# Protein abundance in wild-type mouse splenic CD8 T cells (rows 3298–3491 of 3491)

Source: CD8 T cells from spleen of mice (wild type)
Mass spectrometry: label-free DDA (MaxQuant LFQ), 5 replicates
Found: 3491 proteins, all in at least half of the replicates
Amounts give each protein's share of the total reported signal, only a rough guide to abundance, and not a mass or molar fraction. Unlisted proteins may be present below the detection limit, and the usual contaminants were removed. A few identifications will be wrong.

symbol,description,share (ppm)
Ube2q1,Ubiquitin-conjugating enzyme E2 Q1,6.6
Hltf,Helicase-like transcription factor,6.6
Sec24a,Protein transport protein Sec24A,6.5
Atp6v0a2,V-type proton ATPase 116 kDa subunit a 2,6.5
Coil,Coilin,6.5
Sgta,Small glutamine-rich tetratricopeptide repeat-containing protein alpha,6.5
Nfkbia,NF-kappa-B inhibitor alpha,6.4
Trappc9,Trafficking protein particle complex subunit 9,6.4
Mrpl28,Large ribosomal subunit protein bL28m,6.4
Mtx1,Metaxin-1,6.3
Krit1,Krev interaction trapped protein 1,6.3
Arhgap26,Rho GTPase-activating protein 26,6.3
Hus1,Checkpoint protein HUS1,6.3
Ptcd2,"Pentatricopeptide repeat-containing protein 2, mitochondrial",6.3
Vcl,Vinculin,6.2
Tomm22,Mitochondrial import receptor subunit TOM22 homolog,6.2
Dop1b,Protein DOP1B,6.2
Cc2d1a,Coiled-coil and C2 domain-containing protein 1A,6.2
Mob3a,MOB kinase activator 3A,6.2
Pde6d,"Retinal rod rhodopsin-sensitive cGMP 3',5'-cyclic phosphodiesterase subunit delta",6.2
Mrps31,Small ribosomal subunit protein mS31,6.2
Arhgef7,Rho guanine nucleotide exchange factor 7,6.2
Scyl1,N-terminal kinase-like protein,6.2
Paxip1,PAX-interacting protein 1,6.2
Kat6a,Histone acetyltransferase KAT6A,6.1
Rhot2,Mitochondrial Rho GTPase 2,6.1
Rab43,Ras-related protein Rab-43,6.1
Glmn,Glomulin,6.1
Tmem201,Transmembrane protein 201,6.1
Cetn2,Centrin-2,6
Tkfc,Triokinase/FMN cyclase,6
Alkbh3,Alpha-ketoglutarate-dependent dioxygenase alkB homolog 3,5.9
Agap3,"Arf-GAP with GTPase, ANK repeat and PH domain-containing protein 3",5.9
Sidt2,SID1 transmembrane family member 2,5.9
Sema4b,Semaphorin-4B,5.9
Pus10,tRNA pseudouridine synthase Pus10,5.9
Timm9,Mitochondrial import inner membrane translocase subunit Tim9,5.9
Tatdn1,Deoxyribonuclease TATDN1,5.9
Q922M7,Ashwin,5.9
Cdk19,Cyclin-dependent kinase 19,5.8
Coro2a,Coronin-2A,5.8
Smg1,Serine/threonine-protein kinase SMG1,5.8
Cactin,Splicing factor Cactin,5.8
Jup,Junction plakoglobin,5.8
Cdc123,Translation initiation factor eIF2 assembly protein,5.7
Smg6,Telomerase-binding protein EST1A,5.7
Ppp1r21,Protein phosphatase 1 regulatory subunit 21,5.7
Brd3,Bromodomain-containing protein 3,5.7
Med14,Mediator of RNA polymerase II transcription subunit 14,5.7
Cops7a,COP9 signalosome complex subunit 7a,5.7
Mrpl13,Large ribosomal subunit protein uL13m,5.7
Rpl7l1,Large ribosomal subunit protein uL30-like 1,5.7
Gtf3c5,General transcription factor 3C polypeptide 5,5.7
Mpg,DNA-3-methyladenine glycosylase,5.7
Mrpl48,Large ribosomal subunit protein mL48,5.6
Nmd3,60S ribosomal export protein NMD3,5.6
Nadk2,"NAD kinase 2, mitochondrial",5.6
Stard10,START domain-containing protein 10,5.6
Cntrl,Centriolin,5.5
Kdm5a,Lysine-specific demethylase 5A,5.5
Arhgap18,Rho GTPase-activating protein 18,5.5
Pecam1,Platelet endothelial cell adhesion molecule,5.5
Epn1,Epsin-1,5.4
Fam78a,Protein FAM78A,5.4
Prkd3,Serine/threonine-protein kinase D3,5.3
Stambpl1,AMSH-like protease,5.3
Abcg3,ATP-binding cassette sub-family G member 3,5.3
Saal1,Protein SAAL1,5.3
Rbm15b,Putative RNA-binding protein 15B,5.2
Aim2,Interferon-inducible protein AIM2,5.2
Usp38,Ubiquitin carboxyl-terminal hydrolase 38,5.2
Q5XFZ0,UPF0711 protein C18orf21 homolog,5.2
Chmp4b,Charged multivesicular body protein 4b,5.2
Mtmr3,"Phosphatidylinositol-3,5-bisphosphate 3-phosphatase MTMR3",5.1
Mrpl1,Large ribosomal subunit protein uL1m,5.1
Cp,Ceruloplasmin,5.1
Eif2b1,Translation initiation factor eIF2B subunit alpha,5.1
Eipr1,EARP and GARP complex-interacting protein 1,5
Prcc,Prcc protein,5
Gzmm,Granzyme M,4.9
Rbl2,Retinoblastoma-like protein 2,4.9
Eef1e1,Eukaryotic translation elongation factor 1 epsilon-1,4.9
Slc25a45,Solute carrier family 25 member 45,4.9
Dynlt1,Dynein light chain Tctex-type 1,4.8
Tpst2,Protein-tyrosine sulfotransferase 2,4.8
Cnot11,CCR4-NOT transcription complex subunit 11,4.8
Ifrd1,Interferon-related developmental regulator 1,4.8
Trappc12,Trafficking protein particle complex subunit 12,4.8
Emc2,ER membrane protein complex subunit 2,4.8
Nab1,NGFI-A-binding protein 1,4.7
Hbs1l,Hbs1l protein,4.7
Jagn1,Protein jagunal homolog 1,4.7
Runx1,Runt-related transcription factor 1,4.7
Gemin4,Gem (Nuclear organelle) associated protein 4,4.7
Pum2,Pumilio homolog 2,4.7
Abitram,Protein Abitram,4.7
Oasl1,2'-5'-oligoadenylate synthase-like protein 1,4.7
Sh3glb1,Endophilin-B1,4.7
Tom1,Target of Myb1 membrane trafficking protein,4.6
Ube2a,Ubiquitin-conjugating enzyme E2 A,4.5
Trmt1,tRNA (guanine(26)-N(2))-dimethyltransferase,4.5
Atl2,Atlastin-2,4.5
Smarcal1,SWI/SNF-related matrix-associated actin-dependent regulator of chromatin subfamily A-like protein 1,4.5
Prkar2b,cAMP-dependent protein kinase type II-beta regulatory subunit,4.5
mKIAA1574,MKIAA1574 protein,4.5
Med23,Mediator of RNA polymerase II transcription subunit 23,4.4
Enpp4/Enpp7,Bis(5'-adenosyl)-triphosphatase enpp4,4.4
Rmdn3,Regulator of microtubule dynamics protein 3,4.4
Rwdd4,RWD domain-containing protein 4,4.4
Wdr11,WD repeat-containing protein 11,4.4
Zmynd11,Zinc finger MYND domain-containing protein 11,4.4
Actr8,Actin-related protein 8,4.4
Gtf3c2,General transcription factor 3C polypeptide 2,4.3
Rptor,Regulatory-associated protein of mTOR,4.3
Znfx1,NFX1-type zinc finger-containing protein 1,4.3
Mbd3,Methyl-CpG-binding domain protein 3,4.3
Ubr1,E3 ubiquitin-protein ligase UBR1,4.3
Traf1,TNF receptor-associated factor 1,4.3
Setdb1,Histone-lysine N-methyltransferase SETDB1,4.3
Eri3,ERI1 exoribonuclease 3,4.3
Ube3c,Ubiquitin-protein ligase E3C,4.3
Nbn,Nibrin,4.2
Ehmt2,Histone-lysine N-methyltransferase EHMT2,4.2
Clcc1,Chloride channel CLIC-like protein 1,4.2
Parp2,Poly [ADP-ribose] polymerase 2,4.2
Brox,BRO1 domain-containing protein BROX,4.2
Tmco4,Transmembrane and coiled-coil domain-containing protein 4,4.2
Heca,"Hdc homolog, cell cycle regulator",4.1
Snupn,Snurportin-1,4.1
Rrp36,Ribosomal RNA processing protein 36 homolog,4.1
Vbp1,Prefoldin subunit 3,4.1
Ccdc43,Coiled-coil domain-containing protein 43,4.1
Chmp7,Charged multivesicular body protein 7,4.1
Vps33a,Vacuolar protein sorting-associated protein 33A,4
Ergic3,Endoplasmic reticulum-Golgi intermediate compartment protein 3,4
Usb1,U6 snRNA phosphodiesterase 1,4
Carnmt1,Carnosine N-methyltransferase,4
Nsmce2,E3 SUMO-protein ligase NSE2,4
Dcaf11,DDB1- and CUL4-associated factor 11,4
Ddx3y,ATP-dependent RNA helicase DDX3Y,4
Orc5,Origin recognition complex subunit 5,3.8
Apoo,MICOS complex subunit Mic26,3.8
Ptpra,Receptor-type tyrosine-protein phosphatase alpha,3.8
Med13,Mediator of RNA polymerase II transcription subunit 13,3.8
Rpp38,Ribonuclease P protein subunit p38,3.8
Heatr6,HEAT repeat-containing protein 6,3.7
Sde2,Splicing regulator SDE2,3.7
Ufsp2,Ufm1-specific protease 2,3.6
Gigyf1,GRB10-interacting GYF protein 1,3.6
Ndufaf4,NADH dehydrogenase [ubiquinone] 1 alpha subcomplex assembly factor 4,3.6
Zfp36l2,mRNA decay activator protein ZFP36L2,3.6
Smg7,Nonsense-mediated mRNA decay factor SMG7,3.6
Brat1,Integrator complex assembly factor BRAT1,3.6
Ifi204,Interferon-activable protein 204,3.5
Card6,"Caspase recruitment domain family, member 6",3.5
Itgb1bp1,Integrin beta-1-binding protein 1,3.5
Mtm1,Myotubularin,3.5
Tmem260,Protein O-mannosyl-transferase TMEM260,3.4
Tbce,Tubulin-specific chaperone E,3.4
Zmym3,Zinc finger MYM-type protein 3,3.4
Tfdp1,Transcription factor Dp-1,3.3
Tyms,Thymidylate synthase,3.3
Anapc7,Anaphase-promoting complex subunit 7,3.2
Sel1l,Protein sel-1 homolog 1,3.2
Spg7,Mitochondrial inner membrane m-AAA protease component paraplegin,3.1
Ncoa2,Nuclear receptor coactivator 2,3.1
Nop53,Ribosome biogenesis protein NOP53,3
Mtor,Serine/threonine-protein kinase mTOR,3
Timeless,Protein timeless homolog,3
Patl1,Protein PAT1 homolog 1,2.9
Rai1,Retinoic acid-induced protein 1,2.9
Arfgef1,Brefeldin A-inhibited guanine nucleotide-exchange protein 1,2.8
Tank,TRAF family member-associated NF-kappa-B activator,2.7
Aamp,Aamp protein,2.7
Prr14,Proline-rich protein 14,2.6
Larp4,La-related protein 4,2.6
Slc25a32,Solute carrier family 25 member 32,2.6
Gramd1a,Protein Aster-A,2.6
Tor1b,Torsin-1B,2.5
Adss1,Adenylosuccinate synthetase isozyme 1,2.5
Inpp4a,Inositol polyphosphate-4-phosphatase type I A,2.4
Rapgef1,Guanine nucleotide exchange factor,2.4
Cdan1,Codanin-1,2.3
Micu1,"Calcium uptake protein 1, mitochondrial",2.3
Brd1,Bromodomain-containing protein 1,2.1
Ints15,Integrator complex subunit 15,2.1
Higd1a,"HIG1 domain family member 1A, mitochondrial",1.9
Nedd4l,E3 ubiquitin-protein ligase NEDD4-like,1.9
Rmc1,Regulator of MON1-CCZ1 complex,1.9
Mrps15,Small ribosomal subunit protein uS15m,1.8
Taf9/Taf9b,Transcription initiation factor TFIID subunit 9,1.7
Eif4enif1,Eukaryotic translation initiation factor 4E transporter,1.6
Cep43,Centrosomal protein 43,1.5
Usp34,Ubiquitin carboxyl-terminal hydrolase 34,1.5